## TWIST2 – Twist-related protein 2, Homo sapiens

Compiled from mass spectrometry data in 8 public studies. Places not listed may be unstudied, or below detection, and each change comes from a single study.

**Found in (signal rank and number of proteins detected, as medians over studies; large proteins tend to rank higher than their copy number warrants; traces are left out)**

  IMR-90 cells [rank 3600 of 8800 (1 study)]
  dermal fibroblasts [rank 3600 of 6200 (2 studies, 3500 to 3700)]
  1BR3-hTERT cells [rank 5100 of 7400 (1 study)]

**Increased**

  human IMR90 lung fibroblasts; 8 uM Bortezomib (4 h) vs untreated, proliferative cells: 2.6× (n=4)

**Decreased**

  human HFFF-TERT fibroblasts; vaccinia virus 4 h vs 18 h mock: 2.6× (n=3)
  human HFFF-TERT fibroblasts; vaccinia virus 6 h vs 18 h mock: 3.2× (n=3)
  human HFFF-TERT fibroblasts; vaccinia virus 8 h vs 18 h mock: 3.6× (n=3)
  human HFFF-TERT fibroblasts; vaccinia virus 12 h vs 18 h mock: 4.5× (n=3); this study has 2 more such comparisons
  human HT-1080 fibrosarcoma cells; elesclomol with CuCl2 vs vehicle (DMSO): 1.4× (n=3)
  human HT-1080 fibrosarcoma cells; RSL3 vs vehicle (DMSO): 1.3× (n=3)
  human induced pluripotent stem cells 201B7 vs human dermal fibroblasts HDF1388 in culture; iPSC 201B7 vs parental dermal fibroblasts: quantified only in Fibroblasts (n=3)

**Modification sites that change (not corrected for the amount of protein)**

  S55 phosphorylation (Q8WVJ9): differentiated human SGBS adipocytes at day 12; 2 µM rosiglitazone vs solvent control: quantified only in solvent (n=4)
  S57 phosphorylation (Q8WVJ9): differentiated human SGBS adipocytes at day 12; 2 µM rosiglitazone vs solvent control: quantified only in solvent (n=4)